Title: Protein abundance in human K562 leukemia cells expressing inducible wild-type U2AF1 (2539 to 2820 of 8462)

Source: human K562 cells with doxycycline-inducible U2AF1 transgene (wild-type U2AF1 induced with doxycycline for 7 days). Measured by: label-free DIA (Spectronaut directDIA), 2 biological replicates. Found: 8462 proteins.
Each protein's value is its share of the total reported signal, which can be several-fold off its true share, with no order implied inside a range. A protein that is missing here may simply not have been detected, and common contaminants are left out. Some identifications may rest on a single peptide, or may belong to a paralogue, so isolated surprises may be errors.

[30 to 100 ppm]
symbol	accession	name
ABRACL	Q9P1F3	Costars family protein ABRACL
ACAA2	P42765	3-ketoacyl-CoA thiolase, mitochondrial
ACADSB	P45954	Short/branched chain specific acyl-CoA dehydrogenase, mitochondrial
ACOT9	Q9Y305	Acyl-coenzyme A thioesterase 9, mitochondrial
ACSL1	P33121	Long-chain-fatty-acid--CoA ligase 1
ACTR1A	P61163	Alpha-centractin
ADD2	P35612	Beta-adducin
ADO	Q96SZ5	2-aminoethanethiol dioxygenase
AFDN	P55196	Afadin
AGFG1	P52594	Arf-GAP domain and FG repeat-containing protein 1
AGPAT3	Q9NRZ7	1-acyl-sn-glycerol-3-phosphate acyltransferase gamma
AGPAT5	Q9NUQ2	1-acyl-sn-glycerol-3-phosphate acyltransferase epsilon
ALKBH5	Q6P6C2	RNA demethylase ALKBH5
AMFR	Q9UKV5	E3 ubiquitin-protein ligase AMFR
ANLN	Q9NQW6	Anillin
ANO10	Q9NW15	Anoctamin-10
AP3B1	O00203	AP-3 complex subunit beta-1
AP3M1	Q9Y2T2	AP-3 complex subunit mu-1
APOL2	Q9BQE5	Apolipoprotein L2
ARG2	P78540	Arginase-2, mitochondrial
ARID1A	O14497	AT-rich interactive domain-containing protein 1A
ARIH1	Q9Y4X5	E3 ubiquitin-protein ligase ARIH1
ARL2	P36404	ADP-ribosylation factor-like protein 2
ASAH1	Q13510	Acid ceramidase
ASF1B	Q9NVP2	Histone chaperone ASF1B
ATAD3B	Q5T9A4	ATPase family AAA domain-containing protein 3B
ATG4B	Q9Y4P1	Cysteine protease ATG4B
ATP2A3	Q93084	Sarcoplasmic/endoplasmic reticulum calcium ATPase 3
BAZ2A	Q9UIF9	Bromodomain adjacent to zinc finger domain protein 2A
BBC3	Q9BXH1	Bcl-2-binding component 3, isoforms 1/2
BCL2L13	Q9BXK5	Bcl-2-like protein 13
BRAT1	Q6PJG6	Integrator complex assembly factor BRAT1
BRK1	Q8WUW1	Protein BRICK1
BROX	Q5VW32	BRO1 domain-containing protein BROX
BUD13	Q9BRD0	BUD13 homolog
C8orf33	Q9H7E9	UPF0488 protein C8orf33
CAMK2G	Q13555	Calcium/calmodulin-dependent protein kinase type II subunit gamma
CASP6	P55212	Caspase-6
CAVIN1	Q6NZI2	Caveolae-associated protein 1
CBR1	P16152	Carbonyl reductase [NADPH] 1
CCDC43	Q96MW1	Coiled-coil domain-containing protein 43
CFDP1	Q9UEE9	Craniofacial development protein 1
CHD1	O14646	Chromodomain-helicase-DNA-binding protein 1
CHMP1B	Q7LBR1	Charged multivesicular body protein 1b
CIZ1	Q9ULV3	Cip1-interacting zinc finger protein
CLCC1	Q96S66	Chloride channel CLIC-like protein 1
CLP1	Q92989	Polyribonucleotide 5'-hydroxyl-kinase Clp1
CNOT7	Q9UIV1	CCR4-NOT transcription complex subunit 7
CNPY3	Q9BT09	Protein canopy homolog 3
COA3	Q9Y2R0	Cytochrome c oxidase assembly factor 3 homolog, mitochondrial
COG7	P83436	Conserved oligomeric Golgi complex subunit 7
COPS6	Q7L5N1	COP9 signalosome complex subunit 6
COX7A2L	O14548	Cytochrome c oxidase subunit 7A2-like, mitochondrial
CPT1A	P50416	Carnitine O-palmitoyltransferase 1, liver isoform
CUL2	Q13617	Cullin-2
CUSTOS	Q96C57	Protein CUSTOS
CWF19L1	Q69YN2	CWF19-like protein 1
CXorf38	Q8TB03	Uncharacterized protein CXorf38
DCK	P27707	Deoxycytidine kinase
DDRGK1	Q96HY6	DDRGK domain-containing protein 1
DERL1	Q9BUN8	Derlin-1
DHX38	Q92620	Pre-mRNA-splicing factor ATP-dependent RNA helicase PRP16
DHX57	Q6P158	Putative ATP-dependent RNA helicase DHX57
DIP2B	Q9P265	Disco-interacting protein 2 homolog B
DPM3	Q9P2X0	Dolichol-phosphate mannosyltransferase subunit 3
DPYS	Q14117	Dihydropyrimidinase
DSG2	Q14126	Desmoglein-2
DYNC1LI2	O43237	Cytoplasmic dynein 1 light intermediate chain 2
ECHDC1	Q9NTX5	Ethylmalonyl-CoA decarboxylase
EEA1	Q15075	Early endosome antigen 1
EED	O75530	Polycomb protein EED
EHHADH	Q08426	Peroxisomal bifunctional enzyme
EIF2AK2	P19525	Interferon-induced, double-stranded RNA-activated protein kinase
ELOVL5	Q9NYP7	Very long chain fatty acid elongase 5
EMC6	Q9BV81	ER membrane protein complex subunit 6
EML2	O95834	Echinoderm microtubule-associated protein-like 2
EPHB6	O15197	Ephrin type-B receptor 6
ERAL1	O75616	GTPase Era, mitochondrial
ERAP1	Q9NZ08	Endoplasmic reticulum aminopeptidase 1
EXOC2	Q96KP1	Exocyst complex component 2
FANCD2	Q9BXW9	Fanconi anemia group D2 protein
FER	P16591	Tyrosine-protein kinase Fer
FHL3	Q13643	Four and a half LIM domains protein 3
FKBP14	Q9NWM8	Peptidyl-prolyl cis-trans isomerase FKBP14
FKBP9	O95302	Peptidyl-prolyl cis-trans isomerase FKBP9
GADD45GIP1	Q8TAE8	Large ribosomal subunit protein mL64
GAN	Q9H2C0	Gigaxonin
GCDH	Q92947	Glutaryl-CoA dehydrogenase, mitochondrial
GHDC	Q8N2G8	GH3 domain-containing protein
GINS2	Q9Y248	DNA replication complex GINS protein PSF2
GLB1	P16278	Beta-galactosidase
GLRX	P35754	Glutaredoxin-1
GMPR	P36959	GMP reductase 1
GNA11	P29992	Guanine nucleotide-binding protein subunit alpha-11
GNPNAT1	Q96EK6	Glucosamine 6-phosphate N-acetyltransferase
GPD1L	Q8N335	Glycerol-3-phosphate dehydrogenase 1-like protein
GSE1	Q14687	Genetic suppressor element 1
GSN	P06396	Gelsolin
GTF2F2	P13984	General transcription factor IIF subunit 2
GUK1	Q16774	Guanylate kinase
GYS1	P13807	Glycogen [starch] synthase, muscle
HACL1	Q9UJ83	2-hydroxyacyl-CoA lyase 1
HAGH	Q16775	Hydroxyacylglutathione hydrolase, mitochondrial
HDAC2	Q92769	Histone deacetylase 2
HEATR3	Q7Z4Q2	HEAT repeat-containing protein 3
HEXIM1	O94992	Protein HEXIM1
HSD17B11	Q8NBQ5	Estradiol 17-beta-dehydrogenase 11
HTATIP2	Q9BUP3	Protein HTATIP2
INTS10	Q9NVR2	Integrator complex subunit 10
IPO8	O15397	Importin-8
ITGA5	P08648	Integrin alpha-5
ITPR2	Q14571	Inositol 1,4,5-trisphosphate-gated calcium channel ITPR2
KBTBD2	Q8IY47	Kelch repeat and BTB domain-containing protein 2
KDM2A	Q9Y2K7	Lysine-specific demethylase 2A
KDM3A	Q9Y4C1	Lysine-specific demethylase 3A
KIDINS220	Q9ULH0	Kinase D-interacting substrate of 220 kDa
KLC1	Q07866	Kinesin light chain 1
KLC2	Q9H0B6	Kinesin light chain 2
KLC4	Q9NSK0	Kinesin light chain 4
KPNA1	P52294	Importin subunit alpha-5
KTN1	Q86UP2	Kinectin
LEMD2	Q8NC56	LEM domain-containing protein 2
LRRC57	Q8N9N7	Leucine-rich repeat-containing protein 57
LRRFIP1	Q32MZ4	Leucine-rich repeat flightless-interacting protein 1
LTV1	Q96GA3	Protein LTV1 homolog
MACROD1	Q9BQ69	ADP-ribose glycohydrolase MACROD1
MAPRE2	Q15555	Microtubule-associated protein RP/EB family member 2
MBLAC2	Q68D91	Acyl-coenzyme A thioesterase MBLAC2
MCCC2	Q9HCC0	Methylcrotonoyl-CoA carboxylase beta chain, mitochondrial
MCMBP	Q9BTE3	Mini-chromosome maintenance complex-binding protein
MEA1	Q16626	Male-enhanced antigen 1
MGST2	Q99735	Microsomal glutathione S-transferase 2
MICOS10	Q5TGZ0	MICOS complex subunit MIC10
MMS19	Q96T76	MMS19 nucleotide excision repair protein homolog
MMTAG2	Q9BU76	Multiple myeloma tumor-associated protein 2
MPHOSPH10	O00566	U3 small nucleolar ribonucleoprotein protein MPP10
MPST	P25325	3-mercaptopyruvate sulfurtransferase
MRPL34	Q9BQ48	Large ribosomal subunit protein bL34m
MRPL40	Q9NQ50	Large ribosomal subunit protein mL40
MRPL43	Q8N983	Large ribosomal subunit protein mL43
MRPS17	Q9Y2R5	Small ribosomal subunit protein uS17m
MTA3	Q9BTC8	Metastasis-associated protein MTA3
MTX2	O75431	Metaxin-2
MVB12A	Q96EY5	Multivesicular body subunit 12A
MYH11	P35749	Myosin-11
NAA35	Q5VZE5	N-alpha-acetyltransferase 35, NatC auxiliary subunit
NARS2	Q96I59	Asparaginyl-tRNA synthetase
NDRG2	Q9UN36	Protein NDRG2
NDRG3	Q9UGV2	Protein NDRG3
NDUFA11	Q86Y39	NADH dehydrogenase [ubiquinone] 1 alpha subcomplex subunit 11
NDUFA3	O95167	NADH dehydrogenase [ubiquinone] 1 alpha subcomplex subunit 3
NDUFA7	O95182	NADH dehydrogenase [ubiquinone] 1 alpha subcomplex subunit 7
NELFB	Q8WX92	Negative elongation factor B
NEMF	O60524	Ribosome quality control complex subunit NEMF
NENF	Q9UMX5	Neudesin
NIPSNAP1	Q9BPW8	Protein NipSnap homolog 1
NIPSNAP3A	Q9UFN0	Protein NipSnap homolog 3A
NIT2	Q9NQR4	Omega-amidase NIT2
NME7	Q9Y5B8	Nucleoside diphosphate kinase homolog 7
NOC4L	Q9BVI4	Nucleolar complex protein 4 homolog
NOP53	Q9NZM5	Ribosome biogenesis protein NOP53
NOSIP	Q9Y314	Nitric oxide synthase-interacting protein
NPM3	O75607	Nucleoplasmin-3
NRM	Q8IXM6	Nurim
NSUN4	Q96CB9	5-cytosine rRNA methyltransferase NSUN4
NSUN5	Q96P11	28S rRNA (cytosine-C(5))-methyltransferase
NT5C	Q8TCD5	5'(3')-deoxyribonucleotidase, cytosolic type
NUDCD3	Q8IVD9	NudC domain-containing protein 3
NUDT1	P36639	Oxidized purine nucleoside triphosphate hydrolase
NUF2	Q9BZD4	Kinetochore protein Nuf2
NUFIP2	Q7Z417	FMR1-interacting protein NUFIP2
NUP37	Q8NFH4	Nucleoporin Nup37
NUP58	Q9BVL2	Nucleoporin p58/p45
NUP62	P37198	Nuclear pore glycoprotein p62
OGFOD1	Q8N543	Prolyl 3-hydroxylase OGFOD1
OGT	O15294	UDP-N-acetylglucosamine--peptide N-acetylglucosaminyltransferase 110 kDa subunit
OSBPL8	Q9BZF1	Oxysterol-binding protein-related protein 8
OXA1L	Q15070	Mitochondrial inner membrane protein OXA1L
PAM16	Q9Y3D7	Mitochondrial import inner membrane translocase subunit TIM16
PAXBP1	Q9Y5B6	PAX3- and PAX7-binding protein 1
PDF	Q9HBH1	Peptide deformylase, mitochondrial
PDXDC1	Q6P996	Pyridoxal-dependent decarboxylase domain-containing protein 1
PDXP	Q96GD0	Chronophin
PFKFB4	Q16877	6-phosphofructo-2-kinase/fructose-2,6-bisphosphatase 4
PIP4K2C	Q8TBX8	Phosphatidylinositol 5-phosphate 4-kinase type-2 gamma
PLAA	Q9Y263	Phospholipase A-2-activating protein
PLBD2	Q8NHP8	Putative phospholipase B-like 2
PLCG1	P19174	1-phosphatidylinositol 4,5-bisphosphate phosphodiesterase gamma-1
PLIN2	Q99541	Perilipin-2
PLRG1	O43660	Pleiotropic regulator 1
PNISR	Q8TF01	Arginine/serine-rich protein PNISR
PNKP	Q96T60	Bifunctional polynucleotide phosphatase/kinase
POLA2	Q14181	DNA polymerase alpha subunit B
PPP1R2	P41236	Protein phosphatase inhibitor 2
PPP4R3B	Q5MIZ7	Serine/threonine-protein phosphatase 4 regulatory subunit 3B
PRCP	P42785	Lysosomal Pro-X carboxypeptidase
PRKAR1B	P31321	cAMP-dependent protein kinase type I-beta regulatory subunit
PRMT3	O60678	Protein arginine N-methyltransferase 3
PRPF38B	Q5VTL8	Pre-mRNA-splicing factor 38B
PRRC2B	Q5JSZ5	Protein PRRC2B
PSME4	Q14997	Proteasome activator complex subunit 4
PTMS	P20962	Parathymosin
PTPN11	Q06124	Tyrosine-protein phosphatase non-receptor type 11
QDPR	P09417	Dihydropteridine reductase
RABGGTA	Q92696	Geranylgeranyl transferase type-2 subunit alpha
RANBP3	Q9H6Z4	Ran-binding protein 3
RAP1A	P62834	Ras-related protein Rap-1A
RIDA	P52758	2-iminobutanoate/2-iminopropanoate deaminase
RIOK3	O14730	Serine/threonine-protein kinase RIO3
RNASEH2C	Q8TDP1	Ribonuclease H2 subunit C
RNF40	O75150	E3 ubiquitin-protein ligase BRE1B
RPE	Q96AT9	Ribulose-phosphate 3-epimerase
RTCA	O00442	RNA 3'-terminal phosphate cyclase
RUFY1	Q96T51	RUN and FYVE domain-containing protein 1
S100P	P25815	Protein S100-P
SAAL1	Q96ER3	Protein SAAL1
SEC23A	Q15436	Protein transport protein Sec23A
SEC23IP	Q9Y6Y8	SEC23-interacting protein
SENP3	Q9H4L4	Sentrin-specific protease 3
SERF2	P84101	Small EDRK-rich factor 2
SH3BP1	Q9Y3L3	SH3 domain-binding protein 1
SLC25A19	Q9HC21	Mitochondrial thiamine pyrophosphate carrier
SLC37A4	O43826	Glucose-6-phosphate exchanger SLC37A4
SLK	Q9H2G2	STE20-like serine/threonine-protein kinase
SLX9	Q9NSI2	Ribosome biogenesis protein SLX9 homolog
SMNDC1	O75940	Survival of motor neuron-related-splicing factor 30
SMPD4	Q9NXE4	Sphingomyelin phosphodiesterase 4
SNX27	Q96L92	Sorting nexin-27
SNX9	Q9Y5X1	Sorting nexin-9
SPOUT1	Q5T280	28S rRNA (uridine-N(3))-methyltransferase
STAM	Q92783	Signal transducing adapter molecule 1
STAU2	Q9NUL3	Double-stranded RNA-binding protein Staufen homolog 2
STON2	Q8WXE9	Stonin-2
SUN1	O94901	SUN domain-containing protein 1
SYAP1	Q96A49	Synapse-associated protein 1
SYMPK	Q92797	Symplekin
TAF2	Q6P1X5	Transcription initiation factor TFIID subunit 2
TAPBP	O15533	Tapasin
TBC1D24	Q9ULP9	TBC1 domain family member 24
TBC1D9B	Q66K14	TBC1 domain family member 9B
TBL1XR1	Q9BZK7	F-box-like/WD repeat-containing protein TBL1XR1
TCAF2	A6NFQ2	TRPM8 channel-associated factor 2
TEX264	Q9Y6I9	Testis-expressed protein 264
TGFB1	P01137	Transforming growth factor beta-1 proprotein
THOC5	Q13769	THO complex subunit 5
TIAL1	Q01085	Nucleolysin TIAR
TM9SF3	Q9HD45	Transmembrane 9 superfamily member 3
TMEM214	Q6NUQ4	Transmembrane protein 214
TMEM245	Q9H330	Transmembrane protein 245
TMEM263	Q8WUH6	Transmembrane protein 263
TMX2	Q9Y320	Thioredoxin-related transmembrane protein 2
TOE1	Q96GM8	Target of EGR1 protein 1
TOX4	O94842	TOX high mobility group box family member 4
TRBV6-1	A0A0K0K1D8	T cell receptor beta variable 6-1
TRIM65	Q6PJ69	E3 ubiquitin-protein ligase TRIM65
TRPV2	Q9Y5S1	Transient receptor potential cation channel subfamily V member 2
TSC22D2	O75157	TSC22 domain family protein 2
TSEN15	Q8WW01	tRNA-splicing endonuclease subunit Sen15
TSFM	P43897	Elongation factor Ts, mitochondrial
TUBGCP2	Q9BSJ2	Gamma-tubulin complex component 2
TXLNG	Q9NUQ3	Gamma-taxilin
UBE2R2	Q712K3	Ubiquitin-conjugating enzyme E2 R2
UBE2T	Q9NPD8	Ubiquitin-conjugating enzyme E2 T
UBE3A	Q05086	Ubiquitin-protein ligase E3A
UBR3	Q6ZT12	E3 ubiquitin-protein ligase UBR3
URB1	O60287	Nucleolar pre-ribosomal-associated protein 1
USP8	P40818	Ubiquitin carboxyl-terminal hydrolase 8
VAV1	P15498	Proto-oncogene vav
VCX/VCX3B/VCX2/…	Q9H320	Variable charge X-linked protein 1
VIRMA	Q69YN4	Protein virilizer homolog
VPS16	Q9H269	Vacuolar protein sorting-associated protein 16 homolog
VPS26B	Q4G0F5	Vacuolar protein sorting-associated protein 26B
WAPL	Q7Z5K2	Wings apart-like protein homolog
WASHC3	Q9Y3C0	WASH complex subunit 3
WASHC5	Q12768	WASH complex subunit 5
WDR4	P57081	tRNA (guanine-N(7)-)-methyltransferase non-catalytic subunit WDR4
YIF1B	Q5BJH7	Protein YIF1B
YIPF4	Q9BSR8	Protein YIPF4
YTHDC1	Q96MU7	YTH domain-containing protein 1
ZC3H18	Q86VM9	Zinc finger CCCH domain-containing protein 18
ZNF428	Q96B54	Zinc finger protein 428
ZNF638	Q14966	Zinc finger protein 638